# Ixodes ricinus Putative secreted protein (V5H3J1)

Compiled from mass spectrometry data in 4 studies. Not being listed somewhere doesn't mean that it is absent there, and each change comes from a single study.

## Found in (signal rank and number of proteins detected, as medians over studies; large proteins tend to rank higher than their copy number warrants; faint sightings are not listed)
midgut [#54 of 810 (4 studies, 31 to 120)]

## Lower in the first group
midgut of Ixodes ricinus nymphs; two days of feeding vs unfed: 3.1x (n=3)
midgut of Ixodes ricinus nymphs; fully fed vs unfed: 1.8x (n=3)
midgut of adult female Ixodes ricinus ticks; 3 days of feeding vs unfed: 3.4x (n=3)
midgut of adult female Ixodes ricinus ticks; 5 days of feeding vs unfed: 2.9x (n=3)
midgut of adult female Ixodes ricinus ticks; 4 days after detachment vs unfed: 17x (n=3)
midgut of adult female Ixodes ricinus ticks; 6 days after detachment vs unfed: 30x (n=3)
midgut of adult female Ixodes ricinus ticks; 11 days after detachment vs unfed: 3.2x (n=3)